# Galactonic acid

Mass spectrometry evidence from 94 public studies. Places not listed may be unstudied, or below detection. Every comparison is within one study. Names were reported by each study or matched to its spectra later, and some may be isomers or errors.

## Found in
blood plasma (Homo sapiens) | 10 studies
blood serum (Mus musculus) | 9 studies
blood serum (Homo sapiens) | 7 studies
liver (Mus musculus) | 5 studies
blood plasma (Mus musculus) | 4 studies
heart (Mus musculus) | 4 studies
liver (Homo sapiens) | 3 studies
urine (Homo sapiens) | 3 studies
feces (Homo sapiens) | 3 studies
leaf (Arabidopsis thaliana) | 2 studies
cerebrospinal fluid (Homo sapiens) | 2 studies
embryo (Hordeum vulgare) | 2 studies
kidney (Mus musculus) | 2 studies
cecal contents (Mus musculus) | 2 studies
feces (Mus musculus) | 2 studies
frontal cortex (Mus musculus) | 2 studies
right ventricle (Rattus norvegicus) | 2 studies
cultured cells (Acinetobacter johnsonii) | 1 study
cultured cells (Acinetobacter radioresistens) | 1 study
shoot (Arabidopsis thaliana) | 1 study
inflorescence (Arabidopsis thaliana) | 1 study
root (Arabidopsis thaliana) | 1 study
cultured cells (Auxenochlorella protothecoides) | 1 study
cultured cells (Bacillus subtilis) | 1 study
blood serum (Bos indicus) | 1 study
skeletal muscle (Bos taurus) | 1 study
MDCK cells (Canis lupus familiaris) | 1 study
edible part (Capsicum annuum) | 1 study
edible part (Daucus carota) | 1 study
feces (Felis catus) | 1 study
edible part (Fragaria x ananassa) | 1 study
edible part (Glycine max) | 1 study
blood serum (Homo sapiens with Plasmodium falciparum) | 1 study
primary tumor (Homo sapiens) | 1 study
metastatic tumor (Homo sapiens) | 1 study
U2OS cells (Homo sapiens) | 1 study
HEK293 cells (Homo sapiens) | 1 study
leaf (Lactuca sativa) | 1 study
edible part (Lactuca sativa) | 1 study
seed (Lens culinaris) | 1 study
pupa (Megachile rotundata) | 1 study
lung (Mus musculus) | 1 study
cecal contents (Mus musculus with Clostridioides difficile) | 1 study
quadriceps muscle (Mus musculus) | 1 study
bone marrow-derived macrophages (Mus musculus) | 1 study
cecal contents (Mus musculus with Clostridium sporogenes) | 1 study
feces (Mus musculus with Clostridium sporogenes) | 1 study
urine (Mus musculus) | 1 study
urine (Mus musculus with Clostridium sporogenes) | 1 study
cecal contents (Mus musculus with Bacteroides thetaiotaomicron with Clostridium sporogenes with Escherichia coli) | 1 study
cecal contents (Mus musculus with Bacteroides thetaiotaomicron with Clostridium sporogenes with Escherichia coli with Clostridioides difficile) | 1 study
skeletal muscle (Mus musculus) | 1 study
blood plasma (Mus musculus with Plasmodium chabaudi) | 1 study
cecum (Mus musculus with Escherichia coli) | 1 study
cecum (Mus musculus) | 1 study
cerebral cortex (Mus musculus) | 1 study
cultured kidney cells (Mus musculus) | 1 study
colon contents (Mus musculus) | 1 study
colon mucosa (Mus musculus) | 1 study
extensor digitorum longus muscle (Mus musculus) | 1 study
soleus muscle (Mus musculus) | 1 study
gastrocnemius muscle (Mus musculus) | 1 study
astrocytes (Mus musculus) | 1 study
edible part (Ocimum basilicum) | 1 study
whole plant (Oryza sativa) | 1 study
rumen fluid (Ovis aries) | 1 study
edible part (Phaseolus vulgaris) | 1 study
leaf (Populus tremula x Populus tremuloides) | 1 study
edible part (Prunus persica) | 1 study
edible part (Pyrus communis) | 1 study
acorn (Quercus ilex) | 1 study
leaf (Quercus ilex) | 1 study
heart (Rattus norvegicus) | 1 study
liver (Rattus norvegicus) | 1 study
blood serum (Rattus norvegicus) | 1 study
cerebrospinal fluid (Rattus norvegicus) | 1 study
blood plasma (Rattus norvegicus) | 1 study
cultured cells (Saccharomyces cerevisiae) | 1 study
leaf (Sisymbrium officinale) | 1 study
ovary (Solanum lycopersicum) | 1 study
seed (Solanum lycopersicum with Solanum pimpinellifolium) | 1 study
edible part (Solanum lycopersicum) | 1 study
blood plasma (Sorex araneus) | 1 study
edible part (Spinacia oleracea) | 1 study
root (Thesium chinense) | 1 study
haustorium (Thesium chinense) | 1 study
seed (Vigna unguiculata) | 1 study
wine (Vitis vinifera) | 1 study
shoot (Zea mays) | 1 study
feces (microbial community with Homo sapiens) | 1 study

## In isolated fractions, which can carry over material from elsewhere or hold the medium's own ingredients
reactor water, culture medium (microbial community) | 1 study

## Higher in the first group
type 1 diabetes (hyperglycemic) vs non-diabetic — blood plasma of non-obese diabetic (NOD) mice — 2.1× (n=30)
amoxicillin vs vehicle — luminal contents of the cecum of C57BL/6 mice — 31× (n=6)
amoxicillin vs vehicle — luminal contents of the colon of C57BL/6 mice — 53× (n=5)
0.1% Kleenol 30 vs untreated — cell-free culture broth of Acinetobacter johnsonii 2P08AA grown in 0.2x M9 medium with 25 µM Fe and ethanol — 57× (n=3)
0.1% Kleenol 30 vs untreated — cell-free culture broth of Acinetobacter radioresistens 50v1 grown in 0.2x M9 medium with 25 µM Fe and ethanol — 32× (n=3)
0.15 mM MnCl2 vs untreated — Bacillus subtilis mneP mneS mutant cells grown in LB — 3.4× (n=3)
0.15 mM MnCl2 vs untreated — Bacillus subtilis sodA mutant cells grown in LB — 1.7× (n=3)
0.15 mM MnCl2 vs untreated — Bacillus subtilis yqgC mutant cells grown in LB — 2× (n=3)
amoxicillin vs vehicle — luminal contents of the distal small intestine of C57BL/6 mice — 2.8× (n=6)
clindamycin with placebo (days 26-28) vs baseline — feces of healthy adult domestic shorthair cats — 3.8× (n=8)
clindamycin with synbiotic (days 26-28) vs baseline — feces of healthy adult domestic shorthair cats — 2.9× (n=8)
clindamycin with placebo (end of 21-day treatment) vs baseline — feces of healthy adult domestic shorthair research cats — 4.9× (n=4)
clindamycin with synbiotic (end of 21-day treatment) vs baseline — feces of healthy adult domestic shorthair research cats — 2.6× (n=7)
14 months vs 6 months of age — feces of children — 2.8× (n=192)
high-cellulose purified diet with 8% inulin vs low-fiber purified diet, both with anti-PD-1 — feces of female C57BL/6J mice bearing subcutaneous tumors — 3.8× (n=6)
CHCHD10 S55L mutant vs wild type at 125 days — heart tissue of mice — 2.4× (n=6)
CHCHD10 S55L mutant vs wild type at 225 days — heart tissue of mice — 1.7× (n=5)
monocrotaline with vehicle vs control — right ventricular free wall of adult male rats — 2.2× (n=10)
nitrogen deficiency vs nitrogen sufficient, both well watered — shoots of Arabidopsis thaliana accession Col-0 — 1.5× (n=6)
nitrogen deficiency vs nitrogen sufficient, both well watered — shoots of Arabidopsis thaliana accession Bur-0 — 2× (n=7)
combined drought and nitrogen deficiency vs well watered nitrogen sufficient — shoots of Arabidopsis thaliana accession Bur-0 — 1.6× (n=7)
nitrogen deficiency vs nitrogen sufficient, both well watered — shoots of Arabidopsis thaliana accession Cvi-0 — 1.7× (n=7)

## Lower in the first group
high-dose glucagon vs placebo, both at 71 h of infusion — blood plasma of healthy adults with overweight or obesity — 5.6× (n=10)
current smokers vs never smokers — blood plasma of older adults from the COPDGene cohort — 1.8× (n=65)
high-fat diet for 10 weeks vs chow diet, both in adult mice — blood plasma of male C57BL/6 mice — 1.8× (n=10)
ozone vs air exposure, both on normal drinking water — serum of adult male C57BL/6J mice — 1.6× (n=8)
30 h after C. difficile challenge vs before challenge — cecal content of cefoperazone-treated adult C57BL/6 mice — 2.2× (n=7)
week 4 vs week 1 after diagnosis — stool of people with primary Clostridioides difficile infection — 4.1× (n=36)
procera mutant vs wild type, 2 days after anthesis, no pollination — ovaries of Micro-Tom tomato plants — 1.7× (n=6)
SC144 vs vehicle, both in monocrotaline rats — right ventricular free wall of adult male rats — 1.9× (n=10)
AP20187 24 h vs vehicle, wild-type ATF4 — human U2OS osteosarcoma cells with AP20187-dimerizable PERK — 2.3× (n=3)
AP20187 24 h vs vehicle, ATF4 knockout — human U2OS osteosarcoma cells with AP20187-dimerizable PERK — 1.7× (n=3)
borate preservative vs no preservative — mid-stream spot urine from adult volunteers — 2.3× (n=13)
24 h refrigeration vs immediate freezing, with borate — mid-stream spot urine from adult volunteers — 2.3× (n=13)

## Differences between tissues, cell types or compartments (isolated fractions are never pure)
leaf vs acorn — Quercus ilex — 7× lower (n=3)
root vs leaf — Quercus ilex — quantified only in Leaf (n=3)